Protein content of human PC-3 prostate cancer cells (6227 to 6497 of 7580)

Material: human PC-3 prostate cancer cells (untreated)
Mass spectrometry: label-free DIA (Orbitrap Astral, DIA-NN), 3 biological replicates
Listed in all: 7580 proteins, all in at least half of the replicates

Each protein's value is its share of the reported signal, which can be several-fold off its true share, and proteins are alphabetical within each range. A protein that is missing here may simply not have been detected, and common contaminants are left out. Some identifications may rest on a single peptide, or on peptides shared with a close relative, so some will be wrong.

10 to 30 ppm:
gene_name	name
ACTN2	Alpha-actinin-2
AGFG2	Arf-GAP domain and FG repeat-containing protein 2
AKIRIN2/AKIRIN1	Akirin-2
ALMS1	Centrosome-associated protein ALMS1
AMZ2	Archaemetzincin-2
ANKEF1	Ankyrin repeat and EF-hand domain-containing protein 1
ANKRD13A	Ankyrin repeat domain-containing protein 13A
ANKRD20A4P/ANKRD20A8P/ANKRD20A2P/…	Putative ankyrin repeat domain-containing protein 20A4
ANKRD22	Ankyrin repeat domain-containing protein 22
ANKRD30A	Ankyrin repeat domain-containing protein 30A
AP4B1	AP-4 complex subunit beta-1
AP4S1	AP-4 complex subunit sigma-1
ARAP3	Arf-GAP with Rho-GAP domain, ANK repeat and PH domain-containing protein 3
ARMCX5	Armadillo repeat-containing X-linked protein 5
ARSB	Arylsulfatase B
ATF6	Cyclic AMP-dependent transcription factor ATF-6 alpha
ATXN7	Ataxin-7
AZI2	5-azacytidine-induced protein 2
B3GALNT1	UDP-GalNAc:beta-1,3-N-acetylgalactosaminyltransferase 1
BAHCC1	BAH and coiled-coil domain-containing protein 1
BLOC1S6	Biogenesis of lysosome-related organelles complex 1 subunit 6
BRD1	Bromodomain-containing protein 1
BUB1B	Mitotic checkpoint serine/threonine-protein kinase BUB1 beta
CAMK1D	Calcium/calmodulin-dependent protein kinase type 1D
CCP110	Centriolar coiled-coil protein of 110 kDa
CDK8	Cyclin-dependent kinase 8
CEBPA	CCAAT/enhancer-binding protein alpha
CENPA	Histone H3-like centromeric protein A
CENPI	Centromere protein I
CEP20	Centrosomal protein 20
CGN	Cingulin
CHDH	Choline dehydrogenase, mitochondrial
CHN1	N-chimaerin
CHUK	Inhibitor of nuclear factor kappa-B kinase subunit alpha
CLEC16A	Protein CLEC16A
CLIP2	Cytoplasmic linker 2, isoform CRA_b
CLK3	Dual specificity protein kinase CLK3
CNEP1R1	Nuclear envelope phosphatase-regulatory subunit 1
CNST	Consortin
COQ7	5-demethoxyubiquinone hydroxylase, mitochondrial
CORO2A	Coronin-2A
COX10	Protoheme IX farnesyltransferase, mitochondrial
CPVL	Probable serine carboxypeptidase CPVL
CSNK1E	Casein kinase I isoform epsilon
DAAM1	Disheveled-associated activator of morphogenesis 1
DENND4A	C-myc promoter-binding protein
DIAPH3	Protein diaphanous homolog 3
DOCK4	Dedicator of cytokinesis protein 4
EML2	Echinoderm microtubule-associated protein-like 2
FBXL20	F-box/LRR-repeat protein 20
FEM1B	Protein fem-1 homolog B
GCAT	2-amino-3-ketobutyrate coenzyme A ligase, mitochondrial
GLRX2	Glutaredoxin-2, mitochondrial
GNG5/GNG5B	Guanine nucleotide-binding protein G(I)/G(S)/G(O) subunit gamma-5
GUSB	Beta-glucuronidase
GXYLT1	Glucoside xylosyltransferase 1
HELLS	Lymphoid-specific helicase
ICOSLG	ICOS ligand
IFT74	Intraflagellar transport protein 74 homolog
INAVA	Innate immunity activator protein
ISYNA1	Inositol-3-phosphate synthase 1
KAT14	Cysteine-rich protein 2-binding protein
KATNAL1	Katanin p60 ATPase-containing subunit A-like 1
KCNH1	Voltage-gated delayed rectifier potassium channel KCNH1
KIF23	Kinesin-like protein KIF23
KXD1	KxDL motif-containing protein 1
L3HYPDH	Trans-3-hydroxy-L-proline dehydratase
LAMA3	Laminin subunit alpha-3
LZTR1	Leucine-zipper-like transcriptional regulator 1
MAST2	Microtubule-associated serine/threonine-protein kinase 2
MBIP	MAP3K12-binding inhibitory protein 1
MCTP2	Multiple C2 and transmembrane domain-containing protein 2
MOSPD1	Motile sperm domain-containing protein 1
MTCH2	Mitochondrial carrier homolog 2
MTG2	Mitochondrial ribosome-associated GTPase 2
MTM1	Myotubularin
MTRR	Methionine synthase reductase
NBEAL1	Neurobeachin-like protein 1
NDRG4	Protein NDRG4
NEIL2	Endonuclease 8-like 2
NKIRAS1	NF-kappa-B inhibitor-interacting Ras-like protein 1
NKTR	NK-tumor recognition protein
NSUN6	tRNA (cytosine(72)-C(5))-methyltransferase NSUN6
NTAN1	Protein N-terminal asparagine amidohydrolase
OARD1	ADP-ribose glycohydrolase OARD1
OFD1	Centriole and centriolar satellite protein OFD1
OGFOD2	2-oxoglutarate and iron-dependent oxygenase domain-containing protein 2
OR6K2	Olfactory receptor 6K2
PET117	Protein PET117 homolog, mitochondrial
PLEKHO2	Pleckstrin homology domain-containing family O member 2
POT1	Protection of telomeres protein 1
PSMD4	26S proteasome non-ATPase regulatory subunit 4
R3HDM4	R3H domain-containing protein 4
RAB4B	Ras-related protein Rab-4B
RANGRF	Ran guanine nucleotide release factor
RBM38	RNA-binding protein 38
SASH1	SAM and SH3 domain-containing protein 1
SERPINB2	Plasminogen activator inhibitor 2
SFXN4	Sideroflexin 4
SIKE1	Suppressor of IKBKE 1
SLC39A3	Zinc transporter ZIP3
SMG5	Nonsense-mediated mRNA decay factor SMG5
SMIM7	Small integral membrane protein 7
SNX29	Sorting nexin-29
SNX33	Sorting nexin-33
SPECC1	Cytospin-B
SPHK1	Sphingosine kinase 1
SYT7	Synaptotagmin-7
SYTL1	Synaptotagmin-like protein 1
TADA1	Transcriptional adapter 1
TAP1	Antigen peptide transporter 1
TBCK	TBC domain-containing protein kinase-like protein
TCF3	Transcription factor E2-alpha
TEDC1	Tubulin epsilon and delta complex protein 1
TK2	Thymidine kinase 2, mitochondrial
TMCC3	Transmembrane and coiled-coil domain protein 3
TMEM242	Transmembrane protein 242
TMEM63A	Mechanosensitive cation channel TMEM63A
TNFSF13B	Tumor necrosis factor ligand superfamily member 13B
TOR4A	Torsin-4A
TRAPPC11	Trafficking protein particle complex subunit 11
TRAPPC8	Trafficking protein particle complex subunit 8
TREX1	Three-prime repair exonuclease 1
TRIM11	E3 ubiquitin-protein ligase TRIM11
TRIM2	Tripartite motif-containing protein 2
TSKU	Tsukushi
TTK	Dual specificity protein kinase TTK
UBN2	Ubinuclein-2
UMAD1	UBAP1-MVB12-associated (UMA)-domain containing protein 1
UNC119	Protein unc-119 homolog A
USP40	Ubiquitin carboxyl-terminal hydrolase 40
VDR	Vitamin D3 receptor
WDR83	WD repeat domain-containing protein 83
WWOX	WW domain-containing oxidoreductase
YEATS2	YEATS domain-containing protein 2
YOD1	Ubiquitin thioesterase OTU1
ZBTB7A	Zinc finger and BTB domain-containing protein 7A
ZNRF2	E3 ubiquitin-protein ligase ZNRF2

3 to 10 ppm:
gene	protein
ACTG2	Actin, gamma-enteric smooth muscle
ANKRD46	Ankyrin repeat domain-containing protein 46
APAF1	Apoptotic protease-activating factor 1
APBB2	Amyloid beta precursor protein binding family B member 2
APC	Adenomatous polyposis coli protein
ATP13A2	Polyamine-transporting ATPase 13A2
BCAR3	Breast cancer anti-estrogen resistance protein 3
C2orf69	Mitochondrial protein C2orf69
CASP6	Caspase-6
CBR4	3-oxoacyl-[acyl-carrier-protein] reductase
CCDC97	Coiled-coil domain-containing protein 97
CCNH	Cyclin-H
CENPK	Centromere protein K
CENPN	Centromere protein N
CHRM3	Muscarinic acetylcholine receptor M3
CLASRP	CLK4-associating serine/arginine rich protein
CLOCK	Circadian locomoter output cycles protein kaput
CREBBP	CREB-binding protein
CTDNEP1	CTD nuclear envelope phosphatase 1
CWC25	Pre-mRNA-splicing factor CWC25 homolog
DESI2	Deubiquitinase DESI2
DHFR	Dihydrofolate reductase
DHRS11	Dehydrogenase/reductase SDR family member 11
DHX34	Probable ATP-dependent RNA helicase DHX34
DLX1	Homeobox protein DLX-1
DOCK11	Dedicator of cytokinesis 11
DPYSL3	Dihydropyrimidinase-like 3
DSTYK	Dual serine/threonine and tyrosine protein kinase
EFCAB14	EF-hand calcium-binding domain-containing protein 14
EFR3A	Protein EFR3 homolog A
ELF2	ETS-related transcription factor Elf-2
EMC9	ER membrane protein complex subunit 9
ERF	ETS domain-containing transcription factor ERF
F2RL1	Proteinase-activated receptor 2
FAM234B	Protein FAM234B
FCSK	L-fucose kinase
FGFR1OP2	FGFR1 oncogene partner 2
GART	Trifunctional purine biosynthetic protein adenosine-3
GLCCI1	Glucocorticoid-induced transcript 1 protein
GLCE	D-glucuronyl C5-epimerase
GLI1/GLI2/GLI3/…	Zinc finger protein GLI1
GNA12	Guanine nucleotide-binding protein subunit alpha-12
GSE1	Genetic suppressor element 1
GTSE1	G2 and S phase-expressed protein 1
IFT57	Intraflagellar transport protein 57 homolog
IFT81	Intraflagellar transport protein 81 homolog
ITGB8	Integrin beta-8
ITPKC	Inositol-trisphosphate 3-kinase C
JADE3	Protein Jade-3
KANSL2	KAT8 regulatory NSL complex subunit 2
KCTD18	BTB/POZ domain-containing protein KCTD18
KCTD9	BTB/POZ domain-containing protein KCTD9
KIF20A	Kinesin-like protein KIF20A
KLHL42	Kelch-like protein 42
KRTCAP2	Dolichyl-diphosphooligosaccharide--protein glycosyltransferase subunit KCP2
KYAT1	Kynurenine--oxoglutarate transaminase 1
LAMB2	Laminin subunit beta-2
LATS1	Serine/threonine-protein kinase LATS1
LGALS8	Galectin-8
LGR4	Leucine-rich repeat-containing G-protein coupled receptor 4
LRP12	Low-density lipoprotein receptor-related protein 12
MCMBP	Mini-chromosome maintenance complex-binding protein
MICU2	Calcium uptake protein 2, mitochondrial
MMADHC	Cobalamin trafficking protein CblD
MMP14	Matrix metalloproteinase-14
MON1B	Vacuolar fusion protein MON1 homolog B
MTF2	Metal-response element-binding transcription factor 2
MTFR1	Mitochondrial fission regulator 1
MTRF1L	Peptide chain release factor 1-like, mitochondrial
MYO19	Unconventional myosin-XIX
NAV3	Neuron navigator 3
NAXD	ATP-dependent (S)-NAD(P)H-hydrate dehydratase
NCL	Nucleolin
NCOA7	Nuclear receptor coactivator 7
NEK1	Serine/threonine-protein kinase Nek1
NFATC3	Nuclear factor of activated T-cells, cytoplasmic 3
NTAQ1	Protein N-terminal glutamine amidohydrolase
NTN4	Netrin-4
OSBPL6	Oxysterol-binding protein-related protein 6
P2RX4	P2X purinoceptor 4
PCBP2	Poly(rC) binding protein 2
PJA1	E3 ubiquitin-protein ligase Praja-1
PKNOX1	Homeobox protein PKNOX1
PMS1	PMS1 protein homolog 1
PPP3CC	Serine/threonine-protein phosphatase 2B catalytic subunit gamma isoform
Q9NW63	V-type proton ATPase subunit D
REX1BD	Required for excision 1-B domain-containing protein
RIOK2	Serine/threonine-protein kinase RIO2
RXYLT1	Ribitol-5-phosphate xylosyltransferase 1
SELENON	Selenoprotein N
SERPINE1	Plasminogen activator inhibitor 1
SETD2	Histone-lysine N-methyltransferase SETD2
SGMS1	Phosphatidylcholine:ceramide cholinephosphotransferase 1
SGSM2	Small G protein signaling modulator 2
SLC1A3/SLC1A6	Excitatory amino acid transporter 1
SLC25A40	Mitochondrial glutathione transporter SLC25A40
SLC25A51	Mitochondrial nicotinamide adenine dinucleotide transporter SLC25A51
SLC27A2	Long-chain fatty acid transport protein 2
SLC39A1	Zinc transporter ZIP1
SLC7A8	Large neutral amino acids transporter small subunit 2
SNX11	Sorting nexin-11
SPINDOC	Spindlin interactor and repressor of chromatin-binding protein
SPTBN4	Spectrin beta chain, non-erythrocytic 4
SSH1	Protein phosphatase Slingshot homolog 1
STK17A	Serine/threonine-protein kinase 17A
STX2	Syntaxin-2
TAF9	Transcription initiation factor TFIID subunit 9
TERF1	Telomeric repeat-binding factor 1
TFPI	Tissue factor pathway inhibitor
TGFBR1	TGF-beta receptor type-1
TMEM186	Transmembrane protein 186
TMEM221	Transmembrane protein 221
TMEM248	Transmembrane protein 248
TMEM68	DGAT1/2-independent enzyme synthesizing storage lipids
TMPRSS11D/ARAP2	Transmembrane protease serine 11D
TNS2	Tensin-2
TRIM5	Tripartite motif-containing protein 5
TRIM68	E3 ubiquitin-protein ligase TRIM68
TRMT1L	tRNA (guanine(27)-N(2))-dimethyltransferase
TSPAN9	Tetraspanin-9
TXNIP	Thioredoxin-interacting protein
UBE2O	(E3-independent) E2 ubiquitin-conjugating enzyme
UBP1	Upstream-binding protein 1
UGT1A9/UGT1A7/UGT1A8	UDP-glucuronosyltransferase 1A9
USP20	Ubiquitin carboxyl-terminal hydrolase 20
VCF1	Protein VCF1
ZBTB7B	Zinc finger and BTB domain-containing protein 7B
ZCCHC17	Zinc finger CCHC domain-containing protein 17
ZNF146	Zinc finger protein OZF
ZNF184	Zinc finger protein 184
ZNF330	Zinc finger protein 330
ZNF552	Zinc finger protein 552
ZYG11B	Protein zyg-11 homolog B